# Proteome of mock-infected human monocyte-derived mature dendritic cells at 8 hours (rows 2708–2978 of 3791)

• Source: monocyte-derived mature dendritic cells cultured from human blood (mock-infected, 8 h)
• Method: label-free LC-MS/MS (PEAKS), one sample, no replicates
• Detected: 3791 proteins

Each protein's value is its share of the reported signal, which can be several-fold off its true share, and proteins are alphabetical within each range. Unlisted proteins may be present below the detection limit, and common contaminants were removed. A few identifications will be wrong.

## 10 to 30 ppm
Monoacylglycerol lipase ABHD6 (ABHD6) [Q9BV23]; Acetyl-coenzyme A synthetase 2-like, mitochondrial (ACSS1) [Q9NUB1]; Disintegrin and metalloproteinase domain-containing protein 10 (ADAM10) [O14672]; Disintegrin and metalloproteinase domain-containing protein 17 (ADAM17) [P78536]; A-kinase anchor protein 8 (AKAP8) [O43823]; Ankyrin repeat and KH domain-containing protein 1 (ANKHD1) [Q8IWZ3]; AP-5 complex subunit zeta-1 (AP5Z1) [O43299]; ADP-ribosylation factor-related protein 1 (ARFRP1) [Q13795]; Rho guanine nucleotide exchange factor 18 (ARHGEF18) [Q6ZSZ5]; AT-rich interactive domain-containing protein 1A (ARID1A) [O14497]; Actin-related protein 2/3 complex subunit 1A (ARPC1A) [Q92747]; Asparagine synthetase [glutamine-hydrolyzing] (ASNS) [P08243]; Atlastin-2 (ATL2) [Q8NHH9]; Phospholipid-transporting ATPase IG (ATP11C) [Q8NB49]; Renin receptor (ATP6AP2) [A0A1B0GVC7]; V-type proton ATPase 116 kDa subunit a 2 (ATP6V0A2) [Q9Y487]; Ataxin-10 (ATXN10) [Q9UBB4]; BAR/IMD domain-containing adapter protein 2 (BAIAP2) [Q9UQB8]; 2-oxoisovalerate dehydrogenase subunit alpha, mitochondrial (BCKDHA) [P12694]; Bcl-2-like protein 13 (BCL2L13) [Q9BXK5]; Bcl-2-associated transcription factor 1 (BCLAF1) [E9PK91].
BET1 homolog (BET1) [H7C1N3]; Biogenesis of lysosome-related organelles complex 1 subunit 2 (BLOC1S2) [Q6QNY1]; Golgi-resident adenosine 3',5'-bisphosphate 3'-phosphatase (BPNT2) [Q9NX62]; Phospholipid transfer protein C2CD2L (C2CD2L) [O14523]; Uncharacterized protein C6orf47 (C6orf47) [O95873]; Calcitonin gene-related peptide type 1 receptor (CALCRL) [Q16602]; Calmodulin-regulated spectrin-associated protein 1 (CAMSAP1) [Q5T5Y3]; Caspase recruitment domain-containing protein 9 (CARD9) [Q9H257]; Coiled-coil and C2 domain-containing protein 1B (CC2D1B) [H7C1U3]; Coiled-coil domain-containing protein 28B (CCDC28B) [Q9BUN5]; Vacuolar fusion protein CCZ1 homolog B (CCZ1B) [P86790]; CD99 antigen-like protein 2 (CD99L2) [Q8TCZ2]; Cyclin-dependent kinase inhibitor 1 (CDKN1A) [P38936]; Properdin (CFP) [E9PAQ1]; Cytosolic iron-sulfur assembly component 2A (CIAO2A) [Q9H5X1]; H(+)/Cl(-) exchange transporter 5 (CLCN5) [P51795]; CAP-Gly domain-containing linker protein 2 (CLIP2) [Q9UDT6]; Mitochondrial disaggregase (CLPB) [Q9H078]; CCR4-NOT transcription complex subunit 11 (CNOT11) [Q9UKZ1]; Conserved oligomeric Golgi complex subunit 3 (COG3) [Q96JB2]; COMM domain-containing protein 4 (COMMD4) [H3BM91].
Cleavage stimulation factor subunit 3 (CSTF3) [Q12996]; RNA polymerase II subunit A C-terminal domain phosphatase (CTDP1) [K7EJD2]; RNA polymerase-associated protein CTR9 homolog (CTR9) [Q6PD62]; Lysosomal protective protein (CTSA) [P10619]; Sn1-specific diacylglycerol lipase beta (DAGLB) [E7ET49]; mRNA-decapping enzyme 1A (DCP1A) [Q9NPI6]; DCN1-like protein 3 (DCUN1D3) [Q8IWE4]; ATP-dependent RNA helicase DDX19B (DDX19B) [Q9UMR2]; ATP-dependent RNA helicase DDX39A (DDX39A) [O00148]; 7-dehydrocholesterol reductase (DHCR7) [Q9UBM7]; DmX-like protein 1 (DMXL1) [F5H269]; DmX-like protein 2 (DMXL2) [Q8TDJ6]; Deoxynucleotidyltransferase terminal-interacting protein 1 (DNTTIP1) [H7C1M5]; E3 ubiquitin-protein ligase DTX3L (DTX3L) [Q8TDB6]; 3-beta-hydroxysteroid-Delta(8),Delta(7)-isomerase (EBP) [Q15125]; Elongation factor-like GTPase 1 (EFL1) [Q7Z2Z2]; Eukaryotic translation initiation factor 4B (EIF4B) [P23588]; Very long chain fatty acid elongase 1 (ELOVL1) [Q9BW60]; ER membrane protein complex subunit 4 (EMC4) [Q5J8M3]; Endoplasmic reticulum membrane protein complex subunit 7 (EMC7) [Q9NPA0]; ER membrane protein complex subunit 8 (EMC8) [O43402].
Endonuclease G, mitochondrial (ENDOG) [Q14249]; EPB41 protein (EPB41) [Q4VB86]; ELKS/Rab6-interacting/CAST family member 1 (ERC1) [G8JLD3]; Endoplasmic reticulum lectin 1 (ERLEC1) [Q96DZ1]; Electron transfer flavoprotein-ubiquinone oxidoreductase, mitochondrial (ETFDH) [Q16134]; ETS translocation variant 3 (ETV3) [P41162]; Exocyst complex component 4 (EXOC4) [Q96A65]; Exosome complex component MTR3 (EXOSC6) [Q5RKV6]; FAS-associated death domain protein (FADD) [Q13158]; Protein FAM114A2 (FAM114A2) [Q9NRY5]; Protein FAM91A1 (FAM91A1) [Q658Y4]; F-box/LRR-repeat protein 18 (FBXL18) [Q96ME1]; NADPH:adrenodoxin oxidoreductase mitochondrial (FDXR) [A0A0C4DFN8]; Flap endonuclease 1 (FEN1) [P39748]; Tyrosine-protein kinase Fes/Fps (FES) [P07332]; Polyphosphoinositide phosphatase (FIG4) [Q92562]; RNA-binding protein FXR2 (FXR2) [P51116]; GA-binding protein alpha chain (GABPA) [Q06546]; N-acetylgalactosamine kinase (GALK2) [B7ZAX5]; Polypeptide N-acetylgalactosaminyltransferase 12 (GALNT12) [Q8IXK2]; Guanylate-binding protein 4 (GBP4) [Q96PP9].
Gem-associated protein 5 (GEMIN5) [Q8TEQ6]; ADP-ribosylation factor-binding protein GGA3 (GGA3) [Q9NZ52]; Envelope glycoprotein L (gL) [P10185] from Human herpesvirus 1; Glioma pathogenesis-related protein 1 (GLIPR1) [P48060]; Glia maturation factor beta (GMFB) [P60983]; Dihydroxyacetone phosphate acyltransferase (GNPAT) [O15228]; Glycerol-3-phosphate acyltransferase 3 (GPAT3) [Q53EU6]; Glutamate-rich WD repeat-containing protein 1 (GRWD1) [Q9BQ67]; Glycogen synthase kinase-3 alpha (GSK3A) [P49840]; Hydroxyacylglutathione hydrolase, mitochondrial (HAGH) [Q16775]; Hepatitis A virus cellular receptor 2 (HAVCR2) [Q8TDQ0]; Holocytochrome c-type synthase (HCCS) [P53701]; HCG1984214 isoform CRA_a (hCG_1984214) [I3L0E3]; Haloacid dehalogenase-like hydrolase domain-containing 5 (HDHD5) [Q9BXW7]; HEAT repeat-containing protein 3 (HEATR3) [Q7Z4Q2]; Protein HEXIM1 (HEXIM1) [O94992]; Protein Hikeshi (HIKESHI) [Q53FT3]; Huntingtin-interacting protein 1 (HIP1) [O00291]; HLA class I histocompatibility antigen, C alpha chain (HLA-C) [P10321]; Heat shock 70 kDa protein 6 (HSPA6) [P17066]; Hsp70-binding protein 1 (HSPBP1) [Q9NZL4].
Huntingtin (HTT) [P42858]; E3 ubiquitin-protein ligase ICP0 (ICP0) [P08393] from Human herpesvirus 1; IQ motif and SEC7 domain-containing protein 2 (IQSEC2) [Q5JU85]; Integrin alpha-4 (ITGA4) [P13612]; Intersectin-1 (ITSN1) [Q15811]; Protein IWS1 homolog (IWS1) [Q96ST2]; Bifunctional arginine demethylase and lysyl-hydroxylase JMJD6 (JMJD6) [K7EJU9]; E3 ubiquitin-protein ligase KCMF1 (KCMF1) [Q9P0J7]; Lysine-specific histone demethylase 1A (KDM1A) [O60341]; 3-ketodihydrosphingosine reductase (KDSR) [Q06136]; LanC-like protein 2 (LANCL2) [Q9NS86]; La-related protein 4B (LARP4B) [Q92615]; La-related protein 7 (LARP7) [Q4G0J3]; LIM domain-containing protein 1 (LIMD1) [C9JRJ5]; LIM domain-containing protein 2 (LIMD2) [Q9BT23]; VIP36-like protein (LMAN2L) [Q9H0V9]; Dual specificity mitogen-activated protein kinase kinase 3 (MAP2K3) [P46734]; Non-specific serine/threonine protein kinase (MARK2) [E7ETY4]; Methyl-CpG-binding domain protein 1 (MBD1) [A0A0A0MS90]; DNA helicase (MCM2) [H0Y8E6]; HCG1818442 isoform CRA_a (MCRIP1) [I3L4Q0].
N(6)-adenosine-methyltransferase catalytic subunit METTL3 (METTL3) [Q86U44]; Alpha-1,3-mannosyl-glycoprotein 2-beta-N-acetylglucosaminyltransferase (MGAT1) [P26572]; MICOS complex subunit MIC13 (MICOS13) [Q5XKP0]; Malectin (MLEC) [Q14165]; Malonyl-CoA decarboxylase, mitochondrial (MLYCD) [O95822]; 3-mercaptopyruvate sulfurtransferase (MPST) [P25325]; Myelin protein zero-like protein 1 (MPZL1) [O95297]; Double-strand break repair protein MRE11 (MRE11) [F8W7U8]; Melanoregulin (MREG) [Q8N565]; Large ribosomal subunit protein uL11m (MRPL11) [Q9Y3B7]; Large ribosomal subunit protein uL15m (MRPL15) [Q9P015]; Large ribosomal subunit protein mL54 (MRPL54) [Q6P161]; Small ribosomal subunit protein mS27 (MRPS27) [Q92552]; Small ribosomal subunit protein mS34 (MRPS34) [P82930]; Phosphatidylinositol-3,5-bisphosphate 3-phosphatase MTMR6 (MTMR6) [Q9Y217]; Multivesicular body subunit 12A (MVB12A) [E9PQA6]; Mitotic-spindle organizing protein 2B (MZT2B) [H7BZ50]; Nuclear autoantigenic sperm protein (NASP) [P49321]; Nuclear receptor coactivator 5 (NCOA5) [Q9HCD5]; Neuronal calcium sensor 1 (NCS1) [P62166]; NADH dehydrogenase [ubiquinone] 1 alpha subcomplex assembly factor 2 (NDUFAF2) [Q8N183].
NEDD8-MDP1 readthrough (NEDD8-MDP1) [E9PL57]; Negative elongation factor A (NELFA) [A0A0C4DFX9]; Negative elongation factor C/D (NELFCD) [Q8IXH7]; Nuclear transcription factor Y subunit alpha (NFYA) [P23511]; H/ACA ribonucleoprotein complex subunit 2 (NHP2) [D6RC52]; 28S rRNA (cytosine(4447)-C(5))-methyltransferase (NOP2) [P46087]; NPC intracellular cholesterol transporter 1 (NPC1) [O15118]; Nuclear receptor-binding factor 2 (NRBF2) [Q96F24]; N-terminal Xaa-Pro-Lys N-methyltransferase 1 (NTMT1) [Q9BV86]; NudC domain-containing protein 1 (NUDCD1) [Q96RS6]; Diphosphoinositol polyphosphate phosphohydrolase 1 (NUDT3) [O95989]; Diphosphoinositol polyphosphate phosphohydrolase 2 (NUDT4) [Q9NZJ9]; ADP-ribose pyrophosphatase, mitochondrial (NUDT9) [Q9BW91]; Nuclear pore complex protein Nup160 (NUP160) [Q12769]; Nucleoporin p54 (NUP54) [Q7Z3B4]; Nucleoporin p58/p45 (NUP58) [H7BYF2]; OCIA domain-containing protein 1 (OCIAD1) [Q9NX40]; Optineurin (OPTN) [Q96CV9]; Oxysterol-binding protein-related protein 9 (OSBPL9) [Q96SU4]; OTU domain-containing protein 4 (OTUD4) [Q01804]; Bifunctional 3'-phosphoadenosine 5'-phosphosulfate synthase 2 (PAPSS2) [O95340].
Poly [ADP-ribose] polymerase 1 (PARP1) [P09874]; Poly(rC)-binding protein 2 (PCBP2) [Q15366]; Retinal rod rhodopsin-sensitive cGMP 3',5'-cyclic phosphodiesterase subunit delta (PDE6D) [O43924]; ATP-dependent 6-phosphofructokinase, muscle type (PFKM) [P08237]; Phosphatidylinositol 4-kinase alpha (PI4KA) [P42356]; GPI-anchor transamidase component PIGS (PIGS) [Q96S52]; Phosphoinositide 3-kinase adapter protein 1 (PIK3AP1) [Q6ZUJ8]; Phosphatidylinositol 4 5-bisphosphate 3-kinase catalytic subunit delta isoform (PIK3CD) [Q5SR50]; PITH domain-containing protein 1 (PITHD1) [Q9GZP4]; Presequence protease, mitochondrial (PITRM1) [Q5JRX3]; Plexin-D1 (PLXND1) [Q9Y4D7]; DNA-directed RNA polymerase II subunit RPB3 (POLR2C) [P19387]; POTE ankyrin domain family member F (POTEF) [A5A3E0]; E3 ubiquitin-protein ligase PPP1R11 (PPP1R11) [O60927]; Inactive tyrosine-protein kinase PRAG1 (PRAG1) [Q86YV5]; Serine/threonine-protein kinase PRP4 homolog (PRP4K) [Q13523]; Pre-mRNA-processing factor 39 (PRPF39) [Q86UA1]; PC4 and SFRS1-interacting protein (PSIP1) [O75475]; Proline-serine-threonine phosphatase-interacting protein 1 (PSTPIP1) [O43586]; Transcriptional regulator QRICH1 (QRICH1) [Q2TAL8]; Ras-related protein Rab-2B (RAB2B) [Q8WUD1].
Rab3 GTPase-activating protein catalytic subunit (RAB3GAP1) [Q15042]; Ras-related protein Rab-43 (RAB43) [Q86YS6]; Rab GTPase-binding effector protein 1 (RABEP1) [Q15276]; Rab5 GDP/GTP exchange factor (RABGEF1) [E9PFK9]; Double-strand-break repair protein rad21 homolog (RAD21) [O60216]; RAF proto-oncogene serine/threonine-protein kinase (RAF1) [P04049]; Splicing factor 45 (RBM17) [Q96I25]; Retinol dehydrogenase 14 (RDH14) [Q9HBH5]; Receptor expression-enhancing protein 3 (REEP3) [Q6NUK4]; Regulator of G-protein signaling 19 (RGS19) [P49795]; Inactive rhomboid protein 2 (RHBDF2) [Q6PJF5]; Rho-related GTP-binding protein RhoB (RHOB) [P62745]; GTP-binding protein Rit1 (RIT1) [Q92963]; Sterile alpha motif domain-containing protein 9-like (SAMD9L) [Q8IVG5]; SR-related and CTD-associated factor 4 (SCAF4) [O95104]; SCARB1 protein (SCARB1) [B7ZKQ9]; Selenocysteine lyase (SCLY) [A0A0A0MQU4]; Protein transport protein Sec61 subunit alpha isoform 1 (SEC61A1) [B4DR61]; Endophilin-B2 (SH3GLB2) [B7ZC38]; SHC-transforming protein 1 (SHC1) [P29353]; Serine hydroxymethyltransferase, cytosolic (SHMT1) [P34896].
Leucine-rich repeat protein SHOC-2 (SHOC2) [Q9UQ13]; Sialic acid-binding Ig-like lectin 9 (SIGLEC9) [Q9Y336]; Paired amphipathic helix protein Sin3a (SIN3A) [Q96ST3]; SLAIN motif-containing protein 2 (SLAIN2) [Q9P270]; Mothers against decapentaplegic homolog 2 (SMAD2) [Q15796]; SWI/SNF-related matrix-associated actin-dependent regulator of chromatin subfamily A member 2 (SMARCA2) [P51531]; SWI/SNF complex subunit SMARCC2 (SMARCC2) [Q8TAQ2]; Nonsense-mediated mRNA decay factor SMG9 (SMG9) [Q9H0W8]; Sphingomyelin phosphodiesterase 4 (SMPD4) [Q9NXE4]; SNW domain-containing protein 1 (SNW1) [Q13573]; Sorting nexin-17 (SNX17) [Q15036]; Sorting nexin-29 (SNX29) [Q8TEQ0]; Spastin (SPAST) [Q9UBP0]; Sprouty-related, EVH1 domain-containing protein 2 (SPRED2) [Q7Z698]; Serine/arginine repetitive matrix protein 1 (SRRM1) [Q8IYB3]; STAM-binding protein (STAMBP) [O95630]; StAR-related lipid transfer protein 3 (STARD3) [J3QLM1]; Signal transducer and activator of transcription 4 (STAT4) [Q14765]; STE20/SPS1-related proline-alanine-rich protein kinase (STK39) [Q9UEW8]; Syntaxin-16 (STX16) [O14662]; Symplekin (SYMPK) [Q92797].
Synergin gamma (SYNRG) [Q9UMZ2]; Transcription initiation factor TFIID subunit 10 (TAF10) [Q12962]; TBC1 domain family member 22A (TBC1D22A) [A0A0A0MRY0]; Tubulin-specific chaperone E (TBCE) [Q15813]; TBC domain-containing protein kinase-like protein (TBCK) [Q8TEA7]; THO complex subunit 1 (THOC1) [A0A087WWS1]; Transmembrane protein 41A (TMEM41A) [Q96HV5]; Type 2 phosphatidylinositol 4 5-bisphosphate 4-phosphatase (TMEM55A) [E5RIY0]; TATA element modulatory factor (TMF1) [P82094]; 182 kDa tankyrase-1-binding protein (TNKS1BP1) [Q9C0C2]; Mitochondrial import receptor subunit TOM22 homolog (TOMM22) [Q9NS69]; Quinone oxidoreductase PIG3 (TP53I3) [Q53FA7]; Trafficking protein particle complex subunit 2-like protein (TRAPPC2L) [H3BUK6]; Trafficking protein particle complex subunit 6B (TRAPPC6B) [Q86SZ2]; CCA tRNA nucleotidyltransferase 1, mitochondrial (TRNT1) [Q96Q11]; Translin-associated protein X (TSNAX) [Q99598]; Tetraspanin (TSPAN14) [A6NEP9]; Tubulin beta-2B chain (TUBB2B) [Q9BVA1]; Ubiquitin-conjugating enzyme E2 H (UBE2H) [H7C4M9]; Ubiquitin conjugation factor E4 A (UBE4A) [Q14139]; Ubiquitin-like domain-containing CTD phosphatase 1 (UBLCP1) [Q8WVY7].
mRNA export factor (UL54) [P10238] from Human herpesvirus 1; von Willebrand factor A domain-containing protein 5A (VWA5A) [O00534]; von Willebrand factor A domain-containing protein 8 (VWA8) [A3KMH1]; WASH complex subunit 2A (WASHC2A) [E7ESD2]; WW domain-binding protein 11 (WBP11) [Q9Y2W2]; WD repeat-containing protein 26 (WDR26) [Q9H7D7]; WD repeat-containing protein 48 (WDR48) [Q8TAF3]; Wolframin (WFS1) [O76024]; E3 ubiquitin-protein ligase XIAP (XIAP) [P98170]; Exportin-T (XPOT) [O43592]; ATP-dependent zinc metalloprotease YME1L1 (YME1L1) [Q96I63]; Protein yippee-like 5 (YPEL5) [P62699]; Zinc finger CCCH domain-containing protein 7A (ZC3H7A) [Q8IWR0]; Zinc finger protein-like 1 (ZFPL1) [O95159]; Zinc finger FYVE domain-containing protein 1 (ZFYVE1) [Q9HBF4]; Zinc finger FYVE domain-containing protein 16 (ZFYVE16) [Q7Z3T8]; Zinc finger FYVE domain-containing protein 26 (ZFYVE26) [Q68DK2]; Zinc finger matrin-type protein 2 (ZMAT2) [Q96NC0]; Zinc finger Ran-binding domain-containing protein 2 (ZRANB2) [O95218].